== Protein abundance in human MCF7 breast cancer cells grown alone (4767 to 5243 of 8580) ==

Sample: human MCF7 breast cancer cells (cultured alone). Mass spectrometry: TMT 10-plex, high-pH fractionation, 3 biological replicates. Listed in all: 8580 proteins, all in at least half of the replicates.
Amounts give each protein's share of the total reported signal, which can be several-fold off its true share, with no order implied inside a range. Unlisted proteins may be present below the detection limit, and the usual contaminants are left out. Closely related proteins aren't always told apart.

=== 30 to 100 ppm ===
ABCB8
ABHD14B
ACAD10
ACTR1B
ADAP1
ALG13
ALKBH4
AMIGO2
ARRDC1
ATM
ATOX1
ATP13A3
ATP5F1E
ATXN1L
B3GALT6
BACC1
BAZ2B
BCAS1
BCAT1
BLOC1S1
BLTP3B
BNIP2
BRPF3
BTBD1
C15orf40
C1orf198
C2orf69
C6orf89
CABIN1
CAMKK2
CASC3
CBFB
CCDC50
CCDC91
CCND3
CCNT2
CDC42BPA
CDH3
CENPC
CEP250
CEP41
CFAP20
CHMP6
CIAO2B
CLSPN
COX19
CTDSPL2
CTNND2
CYB561
CYTH2
DCDC2
DMXL1
DRAP1
DSCC1
DYNC2H1
EIF1
ENPP4
EOGT
ERCC6
EXOSC1
EXOSC4
FADS1
FAM107B
FAM195B
FAM20B
FBXO7
FCF1
FCSK
FOCAD
FOXA1
GDPD3
GINS2
GK
GNAQ
GOLGA7
GPC4
GRPEL2
GSTT1
HAUS4
HDHD3
HMGN5
HMOX1
HPF1
HPS5
HSP90AA4P
HUS1
ICA1
IFIH1
IFT140
IGFBP2
IKBKB
INTS15
ITFG1
KANSL1
KAT5
KATNA1
KBTBD7
KCNAB2
KIAA1143
KIF13B
LHPP
LMTK2
LONRF2
LYRM4
LYRM7
LZTFL1
MAGI3
MAN2A2
MAPKAP1
MAPKAPK3
MAZ
MB21D2
MED22
METTL18
METTL26
METTL5
MINDY3
MOCS2
MRPS11
MTG1
MTM1
MTNAP1
MVB12A
MYORG
NBR1
NCBP2
NDUFA3
NDUFAF3
NDUFB3
NDUFB8
NOP53
NOTCH3
NRIP1
NSMAF
NSMCE3
NSUN4
NT5C
NUBPL
NUDT19
NUP42
NUP58
ORMDL3
OSGEP
OXNAD1
P4HTM
PAK1
PALM3
PCGF6
PCNX3
PDP1
PDZD8
PEX13
PHRF1
PI4K2B
PISD
PLCD3
PLSCR1
PLXDC2
PLXNA3
PM20D2
PNMA1
POLR1F
POLR2J3
POLR3D
PPCDC
PPIC
PRCP
PRDM2
PRKACB
PRKAR1B
PRKAR2B
PTER
PTGR3
PTP4A1
QPCTL
RAB11FIP5
RAB27B
RAB33B
RALGPS2
RASAL2
RBCK1
RBMS2
RGS10
RIN1
RIOX2
RLF
RNF121
RNF123
RNF214
RPP25
RRAGB
RWDD1
SCAMP2
SDC1
SELENOO
SEMA3C
SEP15
SEPT10
SFXN3
SGPP1
SGSM3
SHOC2
SIGIRR
SLC39A7
SMAD5
SMG9
SMYD5
SNX7
SP3
SPDEF
SULT1A1
TANK
TARBP1
TARS3
TEFM
TFAP2A
TFB1M
TGFBRAP1
TMEM33
TMEM38B
TMEM59
TMEM97
TMX4
TPRG1L
TRAPPC14
TRAPPC2L
TRIAP1
TSPYL5
TTC13
TTC7A
TYK2
TYSND1
UBN2
UPP1
USP28
VASN
VGF
VMA22
WNK2
WWC1
XPR1
XRCC4
ZCCHC9
ZFAND1
ZFYVE21
ZHX3
ZNF574
ZNF593
ZNF644

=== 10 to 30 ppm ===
ABT1
ADARB1
ADAT1
ADCK5
ADCY5
ADGRG1
ADGRL2
ADIRF
AGA
AGAP3
AHR
AIDA
AKAP12
ALDH1A3
ALG8
ALKBH1
AMOTL2
AP5Z1
ATG12
B4GALT1
B4GALT4
B4GAT1
BAP1
BRCA1
C17orf75
C1GALT1
C5orf22
CADPS2
CALB2
CALCOCO1
CARNMT1
CCNB2
CDC25C
CDC34
CENPH
CENPQ
CHPF
CMC2
CMTR2
COA6
COMMD10
COPS7B
COX11
COX20
CTH
CYBC1
DCAKD
DHRS13
DHX34
DNA2
DNLZ
DOCK10
DPAGT1
DPYSL5
EBP
EMC6
EPC2
EPHA1
ERCC4
ERG28
ESS2
FARP1
FAU
FBXO4
FIGNL1
FITM2
FN3KRP
FOXO3
FRA10AC1
GCAT
GCFC2
GEMIN2
GGCX
GHDC
GMEB1
GPATCH11
GPR107
GRAMD1A
GRK6
GTSE1
H6PD
HDAC6
HSBP1
ING3
ITPR1
KAT6B
KDM4B
KHK
KIF16B
KIF1A
KLHL11
LATS1
LIG4
LIN54
LMBRD2
LMF2
LRRC8D
LSM12
LSM8
LYN
MAP2
MAPRE3
MARCHF5
MAX
MBLAC2
MBTPS1
MCRS1
MED6
MFF
MICAL3
MLLT1
MLLT3
MMGT1
MOB2
MRPL30
MRPS16
MRPS24
MRS2
MSMO1
MT-CO1
MTFR1
MTMR9
NABP2
NCAPH2
NDUFS4
NEDD4L
NFATC2IP
NISCH
NUDT15
NUDT4
NUP43
OAS2
ODF2
PAFAH2
PDE8A
PDSS1
PHLDB1
PIGQ
PLA2G15
PNISR
POGK
POLE2
PPFIA3
PPP1R15B
PPP6R2
PRDM10
PRMT6
PRSS23
PSPH
PSTPIP2
PTPN13
R3HDM1
RAB27A
RAB39B
RAB8B
RASA2
RBMS1
RBMXL1
REEP4
REEP6
RNF126
RNF167
RPS27
RPS6KA5
RTEL1-TNFRSF6B
SCLY
SCML2
SEC11C
SELENOH
SENP6
SFXN4
SH3BGRL3
SH3BP1
SLC16A3
SLC16A7
SLC2A6
SLC30A7
SLC5A6
SLC7A11
SMG5
SNAPIN
SNX30
SP110
SPIN1
SSU72
STEEP1
SYK
TBCK
TBL1X
TC2N
TCEAL1
TDRD3
TMEM49
TMEM63B
TMEM64
TMPPE
TNIP1
TOP3B
TP53
TRAPPC6B
TRIM21
TRIM27
TRMT10A
TRMT61A
TRUB2
TSPAN15
TSSC1
TTC9C
TWNK
TYW1
UBE2H
UBL3
UNC119B
USF2
VKORC1L1
WDR91
WIPF1
WRN
YIPF4
ZBTB2
ZBTB40
ZCCHC17
ZNF346
ZNF428
ZNF431
ZNF451
ZNF579
ZSWIM8